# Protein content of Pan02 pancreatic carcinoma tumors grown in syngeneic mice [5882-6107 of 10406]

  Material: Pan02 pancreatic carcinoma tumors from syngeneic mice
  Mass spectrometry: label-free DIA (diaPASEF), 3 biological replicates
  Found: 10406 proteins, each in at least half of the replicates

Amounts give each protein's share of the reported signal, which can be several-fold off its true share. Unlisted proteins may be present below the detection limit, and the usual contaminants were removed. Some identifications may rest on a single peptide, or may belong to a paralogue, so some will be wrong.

5882. Znhit2, Zinc finger HIT domain-containing protein 2 [Q9QY66] — 9.5 ppm
5883. Ctdspl2, CTD small phosphatase-like protein 2 [Q8BG15] — 9.5 ppm
5884. Adgrg6, Adhesion G-protein coupled receptor G6 [Q6F3F9] — 9.5 ppm
5885. Als2cl, ALS2 C-terminal-like protein [Q60I26] — 9.5 ppm
5886. Bcat1, Branched-chain-amino-acid aminotransferase, cytosolic [P24288] — 9.5 ppm
5887. Rbm12b2, RNA-binding protein 12B-B [Q66JV4] — 9.5 ppm
5888. Vangl1, Vang-like protein 1 [Q80Z96] — 9.5 ppm
5889. Slc25a19, Mitochondrial thiamine pyrophosphate carrier [Q9DAM5] — 9.5 ppm
5890. Esrp2, Epithelial splicing regulatory protein 2 [Q8K0G8] — 9.4 ppm
5891. Gnptab, N-acetylglucosamine-1-phosphotransferase subunits alpha/beta [Q69ZN6] — 9.4 ppm
5892. Prepl, Prolyl endopeptidase-like [Q8C167] — 9.4 ppm
5893. Habp2, Factor VII-activating protease [Q8K0D2] — 9.4 ppm
5894. Wdr35, WD repeat-containing protein 35 [Q8BND3] — 9.4 ppm
5895. P01786, Ig heavy chain V region MOPC 47A — 9.4 ppm
5896. Snx33, Sorting nexin-33 [Q4VAA7] — 9.4 ppm
5897. Pctp, Phosphatidylcholine transfer protein [P53808] — 9.4 ppm
5898. Morf4l1, Mortality factor 4-like protein 1 [P60762] — 9.4 ppm
5899. Setdb1, Histone-lysine N-methyltransferase SETDB1 [O88974] — 9.4 ppm
5900. Akap9, A-kinase anchor protein 9 [Q70FJ1] — 9.4 ppm
5901. Fgfr1op2, FGFR1 oncogene partner 2 homolog [Q9CRA9] — 9.4 ppm
5902. Homer3, Homer protein homolog 3 [Q99JP6] — 9.4 ppm
5903. Pet117, Protein PET117 homolog, mitochondrial [P0DJF2] — 9.4 ppm
5904. Slc25a36, Solute carrier family 25 member 36 [Q922G0] — 9.4 ppm
5905. Rbm19, Probable RNA-binding protein 19 [Q8R3C6] — 9.4 ppm
5906. Arhgef10l, Rho guanine nucleotide exchange factor 10-like protein [A2AWP8] — 9.4 ppm
5907. Smim12, Small integral membrane protein 12 [Q78RX3] — 9.4 ppm
5908. Smad3, Mothers against decapentaplegic homolog 3 [Q8BUN5] — 9.4 ppm
5909. Cox7a2l, Cytochrome c oxidase subunit 7A2-like, mitochondrial [Q61387] — 9.4 ppm
5910. Hdgfl3, Hepatoma-derived growth factor-related protein 3 [Q9JMG7] — 9.4 ppm
5911. Bckdhb, 2-oxoisovalerate dehydrogenase subunit beta, mitochondrial [Q6P3A8] — 9.3 ppm
5912. Spast, Spastin [Q9QYY8] — 9.3 ppm
5913. Fbxo5, F-box only protein 5 [Q7TSG3] — 9.3 ppm
5914. Itga4, Integrin alpha-4 [Q00651] — 9.3 ppm
5915. Abhd10, Palmitoyl-protein thioesterase ABHD10, mitochondrial [Q6PE15] — 9.3 ppm
5916. Ube2b, Ubiquitin-conjugating enzyme E2 B [P63147] — 9.3 ppm
5917. Hycc1, Hyccin [Q6P9N1] — 9.3 ppm
5918. Sema4c, Semaphorin-4C [Q64151] — 9.3 ppm
5919. Ero1b, ERO1-like protein beta [Q8R2E9] — 9.3 ppm
5920. Qrich1, Transcriptional regulator QRICH1 [Q3UA37] — 9.3 ppm
5921. Dennd1a, DENN domain-containing protein 1A [Q8K382] — 9.3 ppm
5922. Nt5dc1, 5'-nucleotidase domain-containing protein 1 [Q8C5P5] — 9.3 ppm
5923. Rbms3, RNA-binding motif, single-stranded-interacting protein 3 [Q8BWL5] — 9.3 ppm
5924. Tmem135, Transmembrane protein 135 [Q9CYV5] — 9.3 ppm
5925. Coq5, 2-methoxy-6-polyprenyl-1,4-benzoquinol methylase, mitochondrial [Q9CXI0] — 9.3 ppm
5926. Slc23a2, Solute carrier family 23 member 2 [Q9EPR4] — 9.3 ppm
5927. Pank2, Pantothenate kinase 2, mitochondrial [Q7M753] — 9.3 ppm
5928. Pdf, Peptide deformylase, mitochondrial [S4R2K0] — 9.3 ppm
5929. Tanc1, Protein TANC1 [Q0VGY8] — 9.3 ppm
5930. Tnni2, Troponin I, fast skeletal muscle [P13412] — 9.3 ppm
5931. Phactr4, Phosphatase and actin regulator 4 [Q501J7] — 9.3 ppm
5932. Gpat4, Glycerol-3-phosphate acyltransferase 4 [Q8K2C8] — 9.3 ppm
5933. Fibp, Acidic fibroblast growth factor intracellular-binding protein [Q9JI19] — 9.3 ppm
5934. Gmeb2, Glucocorticoid modulatory element-binding protein 2 [P58929] — 9.3 ppm
5935. Lrrc45, Leucine-rich repeat-containing protein 45 [Q8CIM1] — 9.3 ppm
5936. Erf, ETS domain-containing transcription factor ERF [P70459] — 9.3 ppm
5937. Slc7a6os, Probable RNA polymerase II nuclear localization protein SLC7A6OS [Q7TPE5] — 9.3 ppm
5938. Nsun4, 5-cytosine rRNA methyltransferase NSUN4 [Q9CZ57] — 9.2 ppm
5939. Phf8, Histone lysine demethylase PHF8 [Q80TJ7] — 9.2 ppm
5940. Atrn, Attractin [Q9WU60] — 9.2 ppm
5941. Tcf7l2, Transcription factor 7-like 2 [Q924A0] — 9.2 ppm
5942. Tpmt, Thiopurine S-methyltransferase [O55060] — 9.2 ppm
5943. Adcy5, Adenylate cyclase type 5 [P84309] — 9.2 ppm
5944. Unk, RING finger protein unkempt homolog [Q8BL48] — 9.2 ppm
5945. P2ry12, P2Y purinoceptor 12 [Q9CPV9] — 9.2 ppm
5946. Masp1, Mannan-binding lectin serine protease 1 [P98064] — 9.2 ppm
5947. Wdfy4, WD repeat- and FYVE domain-containing protein 4 [E9Q2M9] — 9.2 ppm
5948. Pdcd2l, Programmed cell death protein 2-like [Q8C5N5] — 9.2 ppm
5949. Wac, WW domain-containing adapter protein with coiled-coil [Q924H7] — 9.2 ppm
5950. Gps2, G protein pathway suppressor 2 [Q921N8] — 9.2 ppm
5951. Siglec12, Sialic acid-binding Ig-like lectin 12 [Q91Y57] — 9.2 ppm
5952. Chtf18, Chromosome transmission fidelity protein 18 homolog [Q8BIW9] — 9.2 ppm
5953. Mapk7, Mitogen-activated protein kinase 7 [Q9WVS8] — 9.1 ppm
5954. Nfatc4, Nuclear factor of activated T-cells, cytoplasmic 4 [Q8K120] — 9.1 ppm
5955. Tvp23b, Golgi apparatus membrane protein TVP23 homolog B [Q9D8T4] — 9.1 ppm
5956. Csnk1g2, Casein kinase I isoform gamma-2 [Q8BVP5] — 9.1 ppm
5957. Hus1, Checkpoint protein HUS1 [Q8BQY8] — 9.1 ppm
5958. Saa4, Serum amyloid A-4 protein [P31532] — 9.1 ppm
5959. Kif15, Kinesin-like protein KIF15 [Q6P9L6] — 9.1 ppm
5960. Nsun7, Putative methyltransferase NSUN7 [Q14AW5] — 9.1 ppm
5961. Cdkn2aipnl, CDKN2AIP N-terminal-like protein [Q9D211] — 9.1 ppm
5962. Tbc1d2b, TBC1 domain family member 2B [Q3U0J8] — 9.1 ppm
5963. Pi15, Peptidase inhibitor 15 [Q8BS03] — 9.1 ppm
5964. Nhlrc3, NHL repeat-containing protein 3 [Q8CCH2] — 9.1 ppm
5965. Vps72, Vacuolar protein sorting-associated protein 72 homolog [Q62481] — 9.1 ppm
5966. Dhps, Deoxyhypusine synthase [Q3TXU5] — 9 ppm
5967. Aagab, Alpha- and gamma-adaptin-binding protein p34 [Q8R2R3] — 9 ppm
5968. Fam83h, Protein FAM83H [Q148V8] — 9 ppm
5969. Celsr3, Cadherin EGF LAG seven-pass G-type receptor 3 [Q91ZI0] — 9 ppm
5970. Tada3, Transcriptional adapter 3 [Q8R0L9] — 9 ppm
5971. Aftph, Aftiphilin [Q80WT5] — 9 ppm
5972. Dnajc14, DnaJ homolog subfamily C member 14 [Q921R4] — 9 ppm
5973. Taf2, Transcription initiation factor TFIID subunit 2 [Q8C176] — 9 ppm
5974. Dusp12, Dual specificity protein phosphatase 12 [Q9D0T2] — 9 ppm
5975. Mphosph8, M-phase phosphoprotein 8 [Q3TYA6] — 9 ppm
5976. Wdr54, WD repeat-containing protein 54 [Q9R0D8] — 9 ppm
5977. Ghdc, GH3 domain-containing protein [Q99J23] — 9 ppm
5978. Mnat1, CDK-activating kinase assembly factor MAT1 [P51949] — 9 ppm
5979. Gbp1, Guanylate-binding protein 1 [Q01514] — 9 ppm
5980. Atxn2, Ataxin-2 [O70305] — 9 ppm
5981. Ptpn14, Tyrosine-protein phosphatase non-receptor type 14 [Q62130] — 9 ppm
5982. Plpp2, Phospholipid phosphatase 2 [Q9DAX2] — 9 ppm
5983. Senp7, Sentrin-specific protease 7 [Q8BUH8] — 9 ppm
5984. Haus4, HAUS augmin-like complex subunit 4 [Q8BFT2] — 9 ppm
5985. Cyp7b1, Cytochrome P450 7B1 [Q60991] — 9 ppm
5986. Sec14l1, SEC14-like protein 1 [A8Y5H7] — 9 ppm
5987. Smim20, Small integral membrane protein 20 [D3Z7Q2] — 9 ppm
5988. Cyb5r4, Cytochrome b5 reductase 4 [Q3TDX8] — 9 ppm
5989. Rint1, RAD50-interacting protein 1 [Q8BZ36] — 9 ppm
5990. Mterf3, Transcription termination factor 3, mitochondrial [Q8R3J4] — 9 ppm
5991. Kalrn, Kalirin [A2CG49] — 9 ppm
5992. Rhod, Rho-related GTP-binding protein RhoD [P97348] — 9 ppm
5993. Kdm5a, Lysine-specific demethylase 5A [Q3UXZ9] — 9 ppm
5994. Usf2, Upstream stimulatory factor 2 [Q64705] — 9 ppm
5995. Antkmt, Adenine nucleotide translocase lysine N-methyltransferase [Q501J2] — 9 ppm
5996. Rps6ka5, Ribosomal protein S6 kinase alpha-5 [Q8C050] — 8.9 ppm
5997. Inpp5b, Type II inositol 1,4,5-trisphosphate 5-phosphatase [Q8K337] — 8.9 ppm
5998. Gstt1, Glutathione S-transferase theta-1 [Q64471] — 8.9 ppm
5999. Oard1, ADP-ribose glycohydrolase OARD1 [Q8R5F3] — 8.9 ppm
6000. Apod, Apolipoprotein D [P51910] — 8.9 ppm
6001. Dicer1, Endoribonuclease Dicer [Q8R418] — 8.9 ppm
6002. Mcts2, Malignant T-cell-amplified sequence 2 [Q9CQ21] — 8.9 ppm
6003. Gga3, ADP-ribosylation factor-binding protein GGA3 [Q8BMI3] — 8.9 ppm
6004. Acss1, Acetyl-coenzyme A synthetase 2-like, mitochondrial [Q99NB1] — 8.9 ppm
6005. Dipk1a, Divergent protein kinase domain 1A [Q9D6I7] — 8.9 ppm
6006. Arhgef40, Rho guanine nucleotide exchange factor 40 [Q3UPH7] — 8.9 ppm
6007. Nradd, Death domain-containing membrane protein NRADD [Q8CJ26] — 8.9 ppm
6008. Rab2b, Ras-related protein Rab-2B [P59279] — 8.9 ppm
6009. Arl6, ADP-ribosylation factor-like protein 6 [O88848] — 8.9 ppm
6010. Galnt10, Polypeptide N-acetylgalactosaminyltransferase 10 [Q6P9S7] — 8.9 ppm
6011. Rbm47, RNA-binding protein 47 [Q91WT8] — 8.9 ppm
6012. Gorab, RAB6-interacting golgin [Q8BRM2] — 8.9 ppm
6013. F8a1, 40-kDa huntingtin-associated protein [Q00558] — 8.9 ppm
6014. Isoc2b, Isochorismatase domain-containing protein 2B [Q9DCC7] — 8.9 ppm
6015. Olfml2b, Olfactomedin-like protein 2B [Q3V1G4] — 8.9 ppm
6016. Telo2, Telomere length regulation protein TEL2 homolog [Q9DC40] — 8.9 ppm
6017. Polr1e, DNA-directed RNA polymerase I subunit RPA49 [Q8K202] — 8.9 ppm
6018. Zfyve26, Zinc finger FYVE domain-containing protein 26 [Q5DU37] — 8.8 ppm
6019. Utp25, U3 small nucleolar RNA-associated protein 25 homolog [Q8BTT6] — 8.8 ppm
6020. Isg20l2, Interferon-stimulated 20 kDa exonuclease-like 2 [Q3U1G5] — 8.8 ppm
6021. P01741, Ig heavy chain V region — 8.8 ppm
6022. Deptor, DEP domain-containing mTOR-interacting protein [Q570Y9] — 8.8 ppm
6023. Mark2, Serine/threonine-protein kinase MARK2 [Q05512] — 8.8 ppm
6024. Cd9, CD9 antigen [P40240] — 8.8 ppm
6025. Epg5, Ectopic P granules protein 5 homolog [Q80TA9] — 8.8 ppm
6026. Ift27, Intraflagellar transport protein 27 homolog [Q9D0P8] — 8.8 ppm
6027. Klc3, Kinesin light chain 3 [Q91W40] — 8.8 ppm
6028. Serpina10, Protein Z-dependent protease inhibitor [Q8R121] — 8.8 ppm
6029. Sbno2, Protein strawberry notch homolog 2 [Q7TNB8] — 8.8 ppm
6030. Lrrc14, Leucine-rich repeat-containing protein 14 [Q8VC16] — 8.8 ppm
6031. Fam118a, Protein FAM118A [Q91YN1] — 8.8 ppm
6032. Mmab, Corrinoid adenosyltransferase MMAB [Q9D273] — 8.8 ppm
6033. Oplah, 5-oxoprolinase [Q8K010] — 8.8 ppm
6034. Ap5b1, AP-5 complex subunit beta-1 [Q3TAP4] — 8.8 ppm
6035. Smg6, Telomerase-binding protein EST1A [P61406] — 8.8 ppm
6036. Cyld, Ubiquitin carboxyl-terminal hydrolase CYLD [Q80TQ2] — 8.8 ppm
6037. Mon1b, Vacuolar fusion protein MON1 homolog B [Q8BMQ8] — 8.8 ppm
6038. Scyl3, Protein-associating with the carboxyl-terminal domain of ezrin [Q9DBQ7] — 8.8 ppm
6039. Tsku, Tsukushi [Q8CBR6] — 8.7 ppm
6040. Dse, Dermatan-sulfate epimerase [Q8BLI4] — 8.7 ppm
6041. Mkrn2, E3 ubiquitin-protein ligase makorin-2 [Q9ERV1] — 8.7 ppm
6042. Aplf, Aprataxin and PNK-like factor [Q9D842] — 8.7 ppm
6043. Tfe3, Transcription factor E3 [Q64092] — 8.7 ppm
6044. Atp6v0d2, V-type proton ATPase subunit d 2 [Q80SY3] — 8.7 ppm
6045. Mzt2, Mitotic-spindle organizing protein 2 [Q9CQ25] — 8.7 ppm
6046. Pglyrp2, N-acetylmuramoyl-L-alanine amidase [Q8VCS0] — 8.7 ppm
6047. Tmem50b, Transmembrane protein 50B [Q9D1X9] — 8.7 ppm
6048. Cep131, Centrosomal protein of 131 kDa [Q62036] — 8.7 ppm
6049. Nek6, Serine/threonine-protein kinase Nek6 [Q9ES70] — 8.7 ppm
6050. Klhl42, Kelch-like protein 42 [Q8BFQ9] — 8.7 ppm
6051. Mrgbp, MRG/MORF4L-binding protein [Q9DAT2] — 8.7 ppm
6052. Tmem50a, Transmembrane protein 50A [Q9CXL1] — 8.7 ppm
6053. Wdr83, WD repeat domain-containing protein 83 [Q9DAJ4] — 8.7 ppm
6054. Nme4, Nucleoside diphosphate kinase, mitochondrial [Q9WV84] — 8.7 ppm
6055. Ap5z1, AP-5 complex subunit zeta-1 [Q3U829] — 8.7 ppm
6056. Podn, Podocan [Q7TQ62] — 8.7 ppm
6057. Snx29, Sorting nexin-29 [Q9D3S3] — 8.7 ppm
6058. Mepce, 7SK snRNA methylphosphate capping enzyme [Q8K3A9] — 8.7 ppm
6059. Akap8l, A-kinase anchor protein 8-like [Q9R0L7] — 8.7 ppm
6060. Pik3r2, Phosphatidylinositol 3-kinase regulatory subunit beta [O08908] — 8.7 ppm
6061. Tsen2, tRNA-splicing endonuclease subunit Sen2 [Q6P7W5] — 8.7 ppm
6062. Fbxl8, F-box/LRR-repeat protein 8 [Q8CIG9] — 8.7 ppm
6063. Cxxc4, CXXC-type zinc finger protein 4 [Q6NXI8] — 8.7 ppm
6064. Mrpl57, Large ribosomal subunit protein mL63 [Q9CQF8] — 8.7 ppm
6065. Washc3, WASH complex subunit 3 [Q9CR27] — 8.6 ppm
6066. Mxra8, Matrix remodeling-associated protein 8 [Q9DBV4] — 8.6 ppm
6067. Taf6, Transcription initiation factor TFIID subunit 6 [Q62311] — 8.6 ppm
6068. Npr1, Atrial natriuretic peptide receptor 1 [P18293] — 8.6 ppm
6069. Tmem256, Transmembrane protein 256 [Q5F285] — 8.6 ppm
6070. Spg11, Spatacsin [Q3UHA3] — 8.6 ppm
6071. Moxd1, DBH-like monooxygenase protein 1 [Q9CXI3] — 8.6 ppm
6072. Sirpa, Tyrosine-protein phosphatase non-receptor type substrate 1 [P97797] — 8.6 ppm
6073. Rbfa, Putative ribosome-binding factor A, mitochondrial [Q6P3B9] — 8.6 ppm
6074. S1pr2, Sphingosine 1-phosphate receptor 2 [P52592] — 8.6 ppm
6075. Phaf1, Phagosome assembly factor 1 [Q922R1] — 8.6 ppm
6076. Tlr3, Toll-like receptor 3 [Q99MB1] — 8.6 ppm
6077. Rnft1, E3 ubiquitin-protein ligase RNFT1 [Q9DCN7] — 8.6 ppm
6078. Zfand6, AN1-type zinc finger protein 6 [Q9DCH6] — 8.6 ppm
6079. Zcchc2, Zinc finger CCHC domain-containing protein 2 [Q69ZB8] — 8.6 ppm
6080. Mcemp1, Mast cell-expressed membrane protein 1 [Q9D8U6] — 8.6 ppm
6081. Slc11a2, Natural resistance-associated macrophage protein 2 [P49282] — 8.6 ppm
6082. Tubgcp6, Gamma-tubulin complex component 6 [G5E8P0] — 8.6 ppm
6083. Fkrp, Ribitol 5-phosphate transferase FKRP [Q8CG64] — 8.6 ppm
6084. Tanc2, Protein TANC2 [A2A690] — 8.6 ppm
6085. Psme3ip1, PSME3-interacting protein [Q91WE2] — 8.5 ppm
6086. Bscl2, Seipin [Q9Z2E9] — 8.5 ppm
6087. Mphosph6, M-phase phosphoprotein 6 [Q9D1Q1] — 8.5 ppm
6088. Ski, Ski oncogene [Q60698] — 8.5 ppm
6089. Med22, Mediator of RNA polymerase II transcription subunit 22 [Q62276] — 8.5 ppm
6090. Pde4dip, Myomegalin [Q80YT7] — 8.5 ppm
6091. Hmcn1, Hemicentin-1 [D3YXG0] — 8.5 ppm
6092. Nfib, Nuclear factor 1 B-type [P97863] — 8.5 ppm
6093. Tmem260, Protein O-mannosyl-transferase TMEM260 [Q8BMD6] — 8.5 ppm
6094. Cgrrf1, Cell growth regulator with RING finger domain protein 1 [Q8BMJ7] — 8.5 ppm
6095. Cnst, Consortin [Q8CBC4] — 8.5 ppm
6096. Acyp2, Acylphosphatase-2 [P56375] — 8.5 ppm
6097. Cand2, Cullin-associated NEDD8-dissociated protein 2 [Q6ZQ73] — 8.5 ppm
6098. Ppil2, RING-type E3 ubiquitin-protein ligase PPIL2 [Q9D787] — 8.5 ppm
6099. Ctu1, Cytoplasmic tRNA 2-thiolation protein 1 [Q99J10] — 8.5 ppm
6100. Kat6b, Histone acetyltransferase KAT6B [Q8BRB7] — 8.5 ppm
6101. Pls1, Plastin-1 [Q3V0K9] — 8.5 ppm
6102. Gstp2, Glutathione S-transferase P 2 [P46425] — 8.5 ppm
6103. Osmr, Oncostatin-M-specific receptor subunit beta [O70458] — 8.5 ppm
6104. Ldb1, LIM domain-binding protein 1 [P70662] — 8.5 ppm
6105. Tdrd7, Tudor domain-containing protein 7 [Q8K1H1] — 8.5 ppm
6106. Hacl1, 2-hydroxyacyl-CoA lyase 1 [Q9QXE0] — 8.5 ppm
6107. Thap12, 52 kDa repressor of the inhibitor of the protein kinase [Q9CUX1] — 8.5 ppm